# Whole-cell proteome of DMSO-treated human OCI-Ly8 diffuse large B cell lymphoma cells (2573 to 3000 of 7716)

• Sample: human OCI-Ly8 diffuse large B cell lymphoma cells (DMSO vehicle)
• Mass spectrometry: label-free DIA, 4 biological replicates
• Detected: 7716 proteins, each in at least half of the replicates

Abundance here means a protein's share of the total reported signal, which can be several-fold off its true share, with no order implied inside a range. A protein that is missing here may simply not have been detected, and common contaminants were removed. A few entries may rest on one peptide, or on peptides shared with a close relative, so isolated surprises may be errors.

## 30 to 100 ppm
gene	protein name
AACS	Acetoacetyl-CoA synthetase
AAMP	Angio-associated migratory cell protein
ABCD3	ATP-binding cassette sub-family D member 3
ACAD8	Isobutyryl-CoA dehydrogenase, mitochondrial
ACSS1	Acetyl-coenzyme A synthetase 2-like, mitochondrial
ADPGK	ADP-dependent glucokinase
AGK	Acylglycerol kinase, mitochondrial
AGL	Glycogen debranching enzyme
AGO2	Protein argonaute-2
AGO3	Protein argonaute-3
AHCTF1	Protein ELYS
AK6	Adenylate kinase isoenzyme 6
AKT1	RAC-alpha serine/threonine-protein kinase
ALG8	Dolichyl pyrophosphate Glc1Man9GlcNAc2 alpha-1,3-glucosyltransferase
ANTXR2	Anthrax toxin receptor 2
APOD	Apolipoprotein D
APPL1	DCC-interacting protein 13-alpha
ARF6	ADP-ribosylation factor 6
ARFIP1	Arfaptin-1
ARHGAP17	Rho GTPase-activating protein 17
ATAD1	Outer mitochondrial transmembrane helix translocase
ATP2B4	Plasma membrane calcium-transporting ATPase 4
BABAM1	BRISC and BRCA1-A complex member 1
BAG1	BAG family molecular chaperone regulator 1
BCAP29	B-cell receptor-associated protein 29
BCKDHA	2-oxoisovalerate dehydrogenase subunit alpha, mitochondrial
BCR	Breakpoint cluster region protein
BCS1L	Mitochondrial chaperone BCS1
BMP2K	BMP-2-inducible protein kinase
BRCC3	Lys-63-specific deubiquitinase BRCC36
BUD23	18S rRNA (guanine-N(7))-methyltransferase
C2orf49	Ashwin
CAAP1	Caspase activity and apoptosis inhibitor 1
CALCOCO2	Calcium-binding and coiled-coil domain-containing protein 2
CAPG	Macrophage-capping protein
CASP6	Caspase-6
CC2D1B	Coiled-coil and C2 domain-containing protein 1B
CD22	B-cell receptor CD22
CDCA8	Borealin
CDK12	Cyclin-dependent kinase 12
CDK2	Cyclin-dependent kinase 2
CDK9	Cyclin-dependent kinase 9
CMIP	C-Maf-inducing protein
COPE	Coatomer subunit epsilon
CPNE3	Copine-3
CSTF2T	Cleavage stimulation factor subunit 2 tau variant
CTDP1	RNA polymerase II subunit A C-terminal domain phosphatase
CTNNAL1	Alpha-catulin
CTPS2	CTP synthase 2
CUTC	Copper homeostasis protein cutC homolog
CWF19L1	CWF19-like protein 1
DBR1	Lariat debranching enzyme
DCAF7	DDB1- and CUL4-associated factor 7
DCUN1D5	DCN1-like protein 5
DDRGK1	DDRGK domain-containing protein 1
DDX49	Probable ATP-dependent RNA helicase DDX49
DERL1	Derlin-1
DHX29	ATP-dependent RNA helicase DHX29
DHX33	ATP-dependent RNA helicase DHX33
DHX36	ATP-dependent DNA/RNA helicase DHX36
DIS3	Exosome complex exonuclease RRP44
DNA2	DNA replication ATP-dependent helicase/nuclease DNA2
DNAAF10	Dynein axonemal assembly factor 10
DNAJC13	DnaJ homolog subfamily C member 13
DPM1	Dolichol-phosphate mannosyltransferase subunit 1
DPP9	Dipeptidyl peptidase 9
EBF1	Transcription factor COE1
EED	Polycomb protein EED
EEPD1	Endonuclease/exonuclease/phosphatase family domain-containing protein 1
EIF2B5	Translation initiation factor eIF2B subunit epsilon
EMC8	ER membrane protein complex subunit 8
EPB41L1	Band 4.1-like protein 1
EPS15L1	Epidermal growth factor receptor substrate 15-like 1
EZH2	Histone-lysine N-methyltransferase EZH2
FABP6	Gastrotropin
FAHD2A	Oxaloacetate tautomerase FAHD2A, mitochondrial
FAM193A	Protein FAM193A
FLI1	Friend leukemia integration 1 transcription factor
FN3KRP	Ketosamine-3-kinase
GABPA	GA-binding protein alpha chain
GALNT2	Polypeptide N-acetylgalactosaminyltransferase 2
GCA	Grancalcin
GEMIN4	Gem-associated protein 4
GIGYF2	GRB10-interacting GYF protein 2
GLYR1	Cytokine-like nuclear factor N-PAC
GNG5	Guanine nucleotide-binding protein G(I)/G(S)/G(O) subunit gamma-5
GNL2	Nucleolar GTP-binding protein 2
GNPDA1	Glucosamine-6-phosphate deaminase 1
GOPC	Golgi-associated PDZ and coiled-coil motif-containing protein
GSDMD	Gasdermin-D
GTF2F1	General transcription factor IIF subunit 1
GTF3C5	General transcription factor 3C polypeptide 5
GUK1	Guanylate kinase
HACD2	Very-long-chain (3R)-3-hydroxyacyl-CoA dehydratase 2
HDHD2	Haloacid dehalogenase-like hydrolase domain-containing protein 2
HIRIP3	HIRA-interacting protein 3
HMBS	Porphobilinogen deaminase
IAH1	Isoamyl acetate-hydrolyzing esterase 1 homolog
INTS13	Integrator complex subunit 13
INTS6	Integrator complex subunit 6
INTS8	Integrator complex subunit 8
ISYNA1	Inositol-3-phosphate synthase 1
KHDC4	KH homology domain-containing protein 4
KIAA1143	Uncharacterized protein KIAA1143
LAMTOR3	Ragulator complex protein LAMTOR3
LEO1	RNA polymerase-associated protein LEO1
LGALS1	Galectin-1
LRSAM1	E3 ubiquitin-protein ligase LRSAM1
LSG1	Large subunit GTPase 1 homolog
MAN2B1	Lysosomal alpha-mannosidase
MAP1S	Microtubule-associated protein 1S
MARCHF5	E3 ubiquitin-protein ligase MARCHF5
MARK2	Serine/threonine-protein kinase MARK2
MBP	Myelin basic protein
MDC1	Mediator of DNA damage checkpoint protein 1
MECR	Enoyl-[acyl-carrier-protein] reductase, mitochondrial
METTL16	RNA N(6)-adenosine-methyltransferase METTL16
MGST2	Microsomal glutathione S-transferase 2
MIDEAS	Mitotic deacetylase-associated SANT domain protein
MLH1	DNA mismatch repair protein Mlh1
MMAB	Corrinoid adenosyltransferase MMAB
MOGS	Mannosyl-oligosaccharide glucosidase
MPC1	Mitochondrial pyruvate carrier 1
MRPL12	Large ribosomal subunit protein bL12m
MRPL30	Large ribosomal subunit protein uL30m
MRPL41	Large ribosomal subunit protein mL41
MRPL49	Large ribosomal subunit protein mL49
MRPL53	Large ribosomal subunit protein mL53
MRPS17	Small ribosomal subunit protein uS17m
MSTO1	Protein misato homolog 1
MTF2	Metal-response element-binding transcription factor 2
MTX2	Metaxin-2
MYG1	MYG1 exonuclease
NAA25	N-alpha-acetyltransferase 25, NatB auxiliary subunit
NAXE	NAD(P)H-hydrate epimerase
NCBP3	Nuclear cap-binding protein subunit 3
NDC80	Kinetochore protein NDC80 homolog
NDUFB6	NADH dehydrogenase [ubiquinone] 1 beta subcomplex subunit 6
NFS1	Cysteine desulfurase
NFU1	NFU1 iron-sulfur cluster scaffold homolog, mitochondrial
NGDN	Neuroguidin
NIBAN3	Protein Niban 3
NLE1	Notchless protein homolog 1
NME7	Nucleoside diphosphate kinase homolog 7
NUDT16L1	Tudor-interacting repair regulator protein
NUP85	Nuclear pore complex protein Nup85
NUP88	Nuclear pore complex protein Nup88
ORC5	Origin recognition complex subunit 5
ORC6	Origin recognition complex subunit 6
P3H1	Prolyl 3-hydroxylase 1
PAAF1	Proteasomal ATPase-associated factor 1
PAK1IP1	p21-activated protein kinase-interacting protein 1
PBRM1	Protein polybromo-1
PCF11	Pre-mRNA cleavage complex 2 protein Pcf11
PDLIM5	PDZ and LIM domain protein 5
PDS5B	Sister chromatid cohesion protein PDS5 homolog B
PDXDC1	Pyridoxal-dependent decarboxylase domain-containing protein 1
PGLS	6-phosphogluconolactonase
PGM3	Phosphoacetylglucosamine mutase
PKN1	Serine/threonine-protein kinase N1
PLEKHG1	Pleckstrin homology domain-containing family G member 1
PLOD3	Multifunctional procollagen lysine hydroxylase and glycosyltransferase LH3
PLXNB2	Plexin-B2
POGZ	Pogo transposable element with ZNF domain
POLR1D	DNA-directed RNA polymerases I and III subunit RPAC2
POLR2L	DNA-directed RNA polymerases I, II, and III subunit RPABC5
PPP1R2	Protein phosphatase inhibitor 2
PPP1R8	Nuclear inhibitor of protein phosphatase 1
PREPL	Prolyl endopeptidase-like
PRKCI	Protein kinase C iota type
PSMD5	26S proteasome non-ATPase regulatory subunit 5
PSME4	Proteasome activator complex subunit 4
PTBP3	Polypyrimidine tract-binding protein 3
PTTG1IP	Pituitary tumor-transforming gene 1 protein-interacting protein
PYCARD	Apoptosis-associated speck-like protein containing a CARD
QTRT2	Queuine tRNA-ribosyltransferase accessory subunit 2
RAB3D	Ras-related protein Rab-3D
RALGAPA2	Ral GTPase-activating protein subunit alpha-2
RAPGEF1	Rap guanine nucleotide exchange factor 1
RBFOX2	RNA binding protein fox-1 homolog 2
RCN1	Reticulocalbin-1
RDH11	Retinol dehydrogenase 11
RER1	Protein RER1
RING1	E3 ubiquitin-protein ligase RING1
RIOK1	Serine/threonine-protein kinase RIO1
RNF2	E3 ubiquitin-protein ligase RING2
ROCK1	Rho-associated protein kinase 1
RPRD2	Regulation of nuclear pre-mRNA domain-containing protein 2
RWDD1	RWD domain-containing protein 1
SAPCD2	Suppressor APC domain-containing protein 2
SCAF8	SR-related and CTD-associated factor 8
SCAMP1	Secretory carrier-associated membrane protein 1
SCCPDH	Saccharopine dehydrogenase-like oxidoreductase
SCFD1	Sec1 family domain-containing protein 1
SEL1L	Protein sel-1 homolog 1
SERPINH1	Serpin H1
SETD3	Actin-histidine N-methyltransferase
SH3BP1	SH3 domain-binding protein 1
SH3KBP1	SH3 domain-containing kinase-binding protein 1
SKA1	SKA complex subunit 1
SLBP	Histone RNA hairpin-binding protein
SLC25A15	Mitochondrial ornithine transporter 1
SLC25A6	ADP/ATP translocase 3
SLFN11	Schlafen family member 11
SLK	STE20-like serine/threonine-protein kinase
SMCHD1	Structural maintenance of chromosomes flexible hinge domain-containing protein 1
SMG1	Serine/threonine-protein kinase SMG1
SP140	Nuclear body protein SP140
SP3	Transcription factor Sp3
SPC24	Kinetochore protein Spc24
SPTLC2	Serine palmitoyltransferase 2
SQLE	Squalene monooxygenase
SRSF4	Serine/arginine-rich splicing factor 4
ST6GAL1	Beta-galactoside alpha-2,6-sialyltransferase 1
STAM	Signal transducing adapter molecule 1
STAU1	Double-stranded RNA-binding protein Staufen homolog 1
STX3	Syntaxin-3
SUMF2	Inactive C-alpha-formylglycine-generating enzyme 2
SUPV3L1	ATP-dependent RNA helicase SUPV3L1, mitochondrial
SYNE2	Nesprin-2
TAP1	Antigen peptide transporter 1
TAP2	Antigen peptide transporter 2
TBK1	Serine/threonine-protein kinase TBK1
TCF25	Ribosome quality control complex subunit TCF25
TDP2	Tyrosyl-DNA phosphodiesterase 2
TELO2	Telomere length regulation protein TEL2 homolog
TGFBR1	TGF-beta receptor type-1
THAP12	52 kDa repressor of the inhibitor of the protein kinase
THOC1	THO complex subunit 1
THOC6	THO complex subunit 6
TIMM10	Mitochondrial import inner membrane translocase subunit Tim10
TIMM17A	Mitochondrial import inner membrane translocase subunit Tim17-A
TJAP1	Tight junction-associated protein 1
TM9SF2	Transmembrane 9 superfamily member 2
TMED3	Transmembrane emp24 domain-containing protein 3
TMEM230	Transmembrane protein 230
TMEM38B	Trimeric intracellular cation channel type B
TOMM20	Mitochondrial import receptor subunit TOM20 homolog
TRABD	TraB domain-containing protein
TRAF6	TNF receptor-associated factor 6
TRAM1	Translocating chain-associated membrane protein 1
TRAPPC5	Trafficking protein particle complex subunit 5
TRIM5	Tripartite motif-containing protein 5
TTC27	Tetratricopeptide repeat protein 27
TTF2	Transcription termination factor 2
TUBA8	Tubulin alpha-8 chain
UBE3A	Ubiquitin-protein ligase E3A
UBR7	Putative E3 ubiquitin-protein ligase UBR7
UFD1	Ubiquitin recognition factor in ER-associated degradation protein 1
UFL1	E3 UFM1-protein ligase 1
VIM	Vimentin
VPS36	Vacuolar protein-sorting-associated protein 36
VTI1B	Vesicle transport through interaction with t-SNAREs homolog 1B
WASHC5	WASH complex subunit 5
WDR46	WD repeat-containing protein 46
YTHDF1	YTH domain-containing family protein 1
YTHDF3	YTH domain-containing family protein 3
ZGPAT	Zinc finger CCCH-type with G patch domain-containing protein
ZNF598	E3 ubiquitin-protein ligase ZNF598
ZNF638	Zinc finger protein 638
ZNF787	Zinc finger protein 787

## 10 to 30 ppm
gene	description
AAAS	Aladin
ABLIM1	Actin-binding LIM protein 1
ABRACL	Costars family protein ABRACL
ADA	Adenosine deaminase
ADAM10	Disintegrin and metalloproteinase domain-containing protein 10
AK3	GTP:AMP phosphotransferase AK3, mitochondrial
AKT2	RAC-beta serine/threonine-protein kinase
ANAPC4	Anaphase-promoting complex subunit 4
ARID1A	AT-rich interactive domain-containing protein 1A
ARIH1	E3 ubiquitin-protein ligase ARIH1
ATXN2	Ataxin-2
BCL7A	B-cell CLL/lymphoma 7 protein family member A
BECN1	Beclin-1
C11orf54	Ester hydrolase C11orf54
C7orf25	UPF0415 protein C7orf25
CASP7	Caspase-7
CCDC18	Coiled-coil domain-containing protein 18
CCDC88A	Girdin
CCZ1B/CCZ1	Vacuolar fusion protein CCZ1 homolog B
CD83	CD83 antigen
CDC42BPB	Serine/threonine-protein kinase MRCK beta
CDK5	Cyclin-dependent kinase 5
CEP41	Centrosomal protein of 41 kDa
CHAF1B	Chromatin assembly factor 1 subunit B
CIP2A	Protein CIP2A
CLCN7	H(+)/Cl(-) exchange transporter 7
COA3	Cytochrome c oxidase assembly factor 3 homolog, mitochondrial
COG5	Conserved oligomeric Golgi complex subunit 5
COMMD7	COMM domain-containing protein 7
COPS8	COP9 signalosome complex subunit 8
CPPED1	Serine/threonine-protein phosphatase CPPED1
CTSZ	Cathepsin Z
CZIB	CXXC motif containing zinc binding protein
DAPP1	Dual adapter for phosphotyrosine and 3-phosphotyrosine and 3-phosphoinositide
DARS2	Aspartate--tRNA ligase, mitochondrial
DBT	Lipoamide acyltransferase component of branched-chain alpha-keto acid dehydrogenase complex, mitochondrial
DDI2	Protein DDI1 homolog 2
DDX54	ATP-dependent RNA helicase DDX54
DGCR8	Microprocessor complex subunit DGCR8
DHX57	Putative ATP-dependent RNA helicase DHX57
DIP2B	Disco-interacting protein 2 homolog B
DNAJB2	DnaJ homolog subfamily B member 2
DNAJC10	DnaJ homolog subfamily C member 10
DNMBP	Dynamin-binding protein
DPAGT1	UDP-N-acetylglucosamine--dolichyl-phosphate N-acetylglucosaminephosphotransferase
DUS3L	tRNA-dihydrouridine(47) synthase [NAD(P)(+)]-like
DYNLL2	Dynein light chain 2, cytoplasmic
ECI2	Enoyl-CoA delta isomerase 2
EIF2B4	Translation initiation factor eIF2B subunit delta
EIF4E2	Eukaryotic translation initiation factor 4E type 2
ELAPOR1	Endosome/lysosome-associated apoptosis and autophagy regulator 1
ELL	RNA polymerase II elongation factor ELL
EMC1	ER membrane protein complex subunit 1
ENO3	Beta-enolase
ERG28	Ergosterol biosynthetic protein 28 homolog
ERGIC3	Endoplasmic reticulum-Golgi intermediate compartment protein 3
ESF1	ESF1 homolog
EXOSC10	Exosome complex component 10
F13A1	Coagulation factor XIII A chain
FAM76B	Protein FAM76B
FSAF1	40S small subunit processome assembly factor 1
GMIP	GEM-interacting protein
GNAI3	Guanine nucleotide-binding protein G(i) subunit alpha-3
HBS1L	HBS1-like protein
HECTD1	E3 ubiquitin-protein ligase HECTD1
HMMR	Hyaluronan mediated motility receptor
HSDL2	Hydroxysteroid dehydrogenase-like protein 2
HTATSF1	17S U2 SnRNP complex component HTATSF1
ING5	Inhibitor of growth protein 5
IPO8	Importin-8
IRAG2	Inositol 1,4,5-triphosphate receptor associated 2
IREB2	Iron-responsive element-binding protein 2
ITGAL	Integrin alpha-L
KIFC1	Kinesin-like protein KIFC1
KMT2D	Histone-lysine N-methyltransferase 2D
L2HGDH	L-2-hydroxyglutarate dehydrogenase, mitochondrial
LAMTOR1	Ragulator complex protein LAMTOR1
LANCL1	Glutathione S-transferase LANCL1
LIMS1	LIM and senescent cell antigen-like-containing domain protein 1
LLPH	Protein LLP homolog
LMCD1	LIM and cysteine-rich domains protein 1
LUC7L	Putative RNA-binding protein Luc7-like 1
MALSU1	Mitochondrial assembly of ribosomal large subunit protein 1
MAPK14	Mitogen-activated protein kinase 14
MAVS	Mitochondrial antiviral-signaling protein
MICAL1	[F-actin]-monooxygenase MICAL1
MMTAG2	Multiple myeloma tumor-associated protein 2
MON2	Protein MON2 homolog
MORF4L2	Mortality factor 4-like protein 2
MPHOSPH8	M-phase phosphoprotein 8
MRPL40	Large ribosomal subunit protein mL40
MRPL46	Large ribosomal subunit protein mL46
MRPL54	Large ribosomal subunit protein mL54
MRRF	Ribosome-recycling factor, mitochondrial
MTCH1	Mitochondrial carrier homolog 1
MTRR	Methionine synthase reductase
NCAPD3	Condensin-2 complex subunit D3
NCOA4	Nuclear receptor coactivator 4
NCOR2	Nuclear receptor corepressor 2
NDUFAF4	NADH dehydrogenase [ubiquinone] 1 alpha subcomplex assembly factor 4
NFKBIB	NF-kappa-B inhibitor beta
NLN	Neurolysin, mitochondrial
NOCT	Nocturnin
NOL9	Polynucleotide 5'-hydroxyl-kinase NOL9
NRBP1	Nuclear receptor-binding protein
NUFIP1	FMR1-interacting protein NUFIP1
OGFOD1	Prolyl 3-hydroxylase OGFOD1
OGT	UDP-N-acetylglucosamine--peptide N-acetylglucosaminyltransferase 110 kDa subunit
PATL1	Protein PAT1 homolog 1
PCYT1A	Choline-phosphate cytidylyltransferase A
PDPR	Pyruvate dehydrogenase phosphatase regulatory subunit, mitochondrial
PEX14	Peroxisomal membrane protein PEX14
PEX6	Peroxisomal ATPase PEX6
PHIP	PH-interacting protein
PLPBP	Pyridoxal phosphate homeostasis protein
POLR1G	DNA-directed RNA polymerase I subunit RPA34
PPIL2	RING-type E3 ubiquitin-protein ligase PPIL2
PPIP5K2	Inositol hexakisphosphate and diphosphoinositol-pentakisphosphate kinase 2
PPM1B	Protein phosphatase 1B
PREB	Guanine nucleotide-exchange factor SEC12
PRELID3B	PRELI domain containing protein 3B
PRKAR1B	cAMP-dependent protein kinase type I-beta regulatory subunit
PRKCB	Protein kinase C beta type
PRKRIP1	PRKR-interacting protein 1
PRPSAP1	Phosphoribosyl pyrophosphate synthase-associated protein 1
PYGB	Glycogen phosphorylase, brain form
RBBP6	E3 ubiquitin-protein ligase RBBP6
RBM33	RNA-binding protein 33
RBM5	RNA-binding protein 5
RHOT2	Mitochondrial Rho GTPase 2
RNF213	E3 ubiquitin-protein ligase RNF213
RNMT	mRNA cap guanine-N(7) methyltransferase
RRP7A	Ribosomal RNA-processing protein 7 homolog A
SCARB1	Scavenger receptor class B member 1
SEPHS1	Selenide, water dikinase 1
SFSWAP	Splicing factor, suppressor of white-apricot homolog
SFXN2	Sideroflexin-2
SH3GL1	Endophilin-A2
SIPA1	Signal-induced proliferation-associated protein 1
SLC25A40	Mitochondrial glutathione transporter SLC25A40
SLC39A14	Metal cation symporter ZIP14
SLC4A7	Sodium bicarbonate cotransporter 3
SLC52A2	Solute carrier family 52, riboflavin transporter, member 2
SNAP29	Synaptosomal-associated protein 29
SNX29P2	Putative protein SNX29P2
SPR	Sepiapterin reductase
SPRYD4	SPRY domain-containing protein 4
ST14	Suppressor of tumorigenicity 14 protein
STAT5A	Signal transducer and activator of transcription 5A
TAMM41	Phosphatidate cytidylyltransferase, mitochondrial
TBCD	Tubulin-specific chaperone D
TCF3	Transcription factor E2-alpha
TINF2	TERF1-interacting nuclear factor 2
TMED4	Transmembrane emp24 domain-containing protein 4
TMEM192	Transmembrane protein 192
TMEM214	Transmembrane protein 214
TMEM43	Transmembrane protein 43
TP53I11	Tumor protein p53-inducible protein 11
TTC4	Tetratricopeptide repeat protein 4
UBE2D4/UBE2D1	Ubiquitin-conjugating enzyme E2 D4
UNC93B1	Protein unc-93 homolog B1
VPS26B	Vacuolar protein sorting-associated protein 26B
VPS28	Vacuolar protein sorting-associated protein 28 homolog
WTAP	Pre-mRNA-splicing regulator WTAP
XPO4	Exportin-4
ZNF107	Zinc finger protein 107
ZNF706	Zinc finger protein 706